Ear1, Eosinophil-associated, ribonuclease A family, member 1 in Rattus norvegicus

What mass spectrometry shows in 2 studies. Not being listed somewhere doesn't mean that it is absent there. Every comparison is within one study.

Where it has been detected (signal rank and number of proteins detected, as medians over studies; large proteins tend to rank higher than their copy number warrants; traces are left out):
spinal cord [no. 4600 of 7100 (1 study)]

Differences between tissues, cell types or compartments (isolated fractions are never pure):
defect callus with scaffold vs contralateral bone, non-diabetic rats, 21 days [femoral bone tissue of rats]: 2.6× lower (n=4)
defect callus with scaffold vs contralateral bone, diabetic rats, 21 days [femoral bone tissue of rats]: 1.5× lower (n=4)